Title: Atovaquone versus vehicle in Plasmodium falciparum-infected red blood cells

Trophozoite-stage Plasmodium falciparum 3D7 growing in human red blood cells were treated for 5 h with 1 µM atovaquone or DMSO, and cell pellets were analysed by HILIC LC-MS. Atovaquone inhibits the parasite cytochrome bc1 complex; the blood-stage parasite relies on this chain mainly to reoxidise ubiquinone for dihydroorotate dehydrogenase, an essential step in de novo pyrimidine synthesis.

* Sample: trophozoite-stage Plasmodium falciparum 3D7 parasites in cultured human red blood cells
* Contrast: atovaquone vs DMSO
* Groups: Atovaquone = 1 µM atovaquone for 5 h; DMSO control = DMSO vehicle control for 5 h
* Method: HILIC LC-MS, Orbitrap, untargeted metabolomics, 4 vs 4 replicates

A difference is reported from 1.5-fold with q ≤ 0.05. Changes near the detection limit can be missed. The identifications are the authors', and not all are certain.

Of 447 compounds tested, 4 were higher and 13 lower in “Atovaquone” than in “DMSO control”.

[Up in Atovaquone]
metabolite	fold_change	consistent_replicates
N-Carbamoylaspartic acid	97x	4/4
Dihydroorotic acid	77x	4/4
GABA	3.2x	4/4
Hercynine	1.8x	4/4

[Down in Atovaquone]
name	fold_change	consistent_replicates
S-Methyl-5-thio-D-ribose 1-phosphate	3.5x	4/4
UMP	2.9x	4/4
Orotic acid	2.8x	4/4
1,2-Dihydroxy-5-(methylthio)pent-1-en-3-one	2.7x	4/4
N-Succinylglutamic acid	2.3x	4/4
Ergothioneine	1.9x	4/4
O-Acetylhomoserine	1.9x	4/4
ATP	1.7x	4/4
Cytidine	1.6x	4/4
Ala-Lys-Lys-Asp	1.6x	4/4
Ala-Glu-Glu-His	1.6x	4/4
Tyrosine	1.5x	4/4
Glu-Glu-Pro	1.5x	4/4

N-carbamoyl-aspartate and dihydroorotate, the two intermediates just upstream of dihydroorotate dehydrogenase, accumulate many-fold, while the downstream orotate and UMP fall. Methionine salvage intermediates such as methylthioribose 1-phosphate also decrease. Extracts include uninfected host red cells, which do not make pyrimidines de novo.